== Serum bile acids and organic acids in Apc Min/+ mice fed nitrite-containing frankfurter or nitrite-free sausage ==

Apc Min/+ mice carry a truncating mutation in the Apc tumour suppressor and spontaneously develop many intestinal adenomas, making them a model of inherited colorectal cancer. Female mice were fed AIN76 chow in which 15% was replaced by freeze-dried pork frankfurter cured with sodium nitrite, or by a nitrite-free pork sausage, for 8 weeks. Fasting serum taken at the end was measured with a targeted kit that quantifies bile acids and small organic acids in negative ion mode.

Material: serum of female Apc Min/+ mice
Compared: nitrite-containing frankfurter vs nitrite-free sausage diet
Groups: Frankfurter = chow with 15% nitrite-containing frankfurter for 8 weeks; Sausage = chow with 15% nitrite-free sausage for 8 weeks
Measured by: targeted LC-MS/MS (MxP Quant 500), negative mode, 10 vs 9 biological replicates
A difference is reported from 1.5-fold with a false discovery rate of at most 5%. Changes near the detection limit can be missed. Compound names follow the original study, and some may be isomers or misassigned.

Of 12 compounds compared, 2 were higher and 4 lower in “Frankfurter” than in “Sausage”.

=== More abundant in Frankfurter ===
Cholic acid; 5.5-fold, 10/10 agree
Aconitic acid; 1.6-fold, 9/10 agree

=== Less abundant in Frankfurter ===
Taurocholic acid; 7.1-fold, 10/10 agree
Glycocholic acid; 5.6-fold, 8/8 agree
Taurodeoxycholic acid; 2.6-fold, 10/10 agree
Taurochenodeoxycholic acid; 2-fold, 10/10 agree

Unconjugated cholic acid is higher with the frankfurter diet, while its taurine and glycine conjugates and other taurine-conjugated bile acids are lower. That pattern fits a change in bile acid deconjugation by gut bacteria, in line with the altered faecal microbiota in these mice. The two meat products may differ in more than nitrite, such as fat content and processing, so not every difference can be attributed to nitrite alone.